**Bacteroides thetaiotaomicron BT_1740 – OMP_b-brl domain-containing protein [Q8A6Y5]**

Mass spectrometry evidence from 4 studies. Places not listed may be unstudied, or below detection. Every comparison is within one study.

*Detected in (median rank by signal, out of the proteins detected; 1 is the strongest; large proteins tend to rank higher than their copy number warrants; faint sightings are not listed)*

cultured cells	no. 580 of 2000 (2 studies, 330 to 840)

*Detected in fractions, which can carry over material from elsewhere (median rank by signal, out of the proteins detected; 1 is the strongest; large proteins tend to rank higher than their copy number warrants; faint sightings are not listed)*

cultured cells, membranes	no. 340 of 3200 (1 study)
cultured cells, outer membrane vesicles	no. 170 of 760 (1 study)

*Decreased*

glucose-6-phosphate dehydrogenase (BT1221) deletion vs wild type, in outer membrane vesicles from cultures of Bacteroides thetaiotaomicron VPI-5482: 1.6x (n=5)